Title: ZFAND6 Uncharacterized protein, Gallus gallus

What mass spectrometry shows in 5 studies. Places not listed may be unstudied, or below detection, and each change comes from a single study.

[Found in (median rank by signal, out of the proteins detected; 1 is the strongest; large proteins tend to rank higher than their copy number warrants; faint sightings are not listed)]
- midbrain: #3300 of 5800 (1 study)
- chondrogenic micromass culture: #3400 of 5900 (1 study)
- bursa of Fabricius (Gallus gallus with Reticuloendotheliosis virus): #3700 of 5600 (1 study)
- brain: #4100 of 6300 (1 study)

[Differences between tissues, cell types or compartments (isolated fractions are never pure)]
- Gallus gallus embryo cells; migrasomes (collagen) vs cell body: 1.4x lower (n=3)
- Gallus gallus embryo cells; migrasomes (trypsin) vs cell body: 1.7x lower (n=2)